Gallus gallus NCKAP1, Uncharacterized protein

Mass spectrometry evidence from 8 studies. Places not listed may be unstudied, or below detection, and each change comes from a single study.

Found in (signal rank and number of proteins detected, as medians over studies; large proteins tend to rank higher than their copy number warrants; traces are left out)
- brain; no. 850 of 6300 (1 study)
- midbrain; no. 1200 of 5800 (1 study)
- chondrogenic micromass culture; no. 1300 of 5900 (1 study)
- liver; no. 1700 of 5300 (1 study)
- embryonic fibroblasts; no. 1300 of 2300 (1 study)
- DT40 cells; no. 3800 of 6100 (1 study)
- bursa of Fabricius (Gallus gallus with Reticuloendotheliosis virus); no. 3800 of 5600 (1 study)

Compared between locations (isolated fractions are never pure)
- migrasomes (collagen) vs cell body — Gallus gallus embryo cells — 1.3× higher (n=3)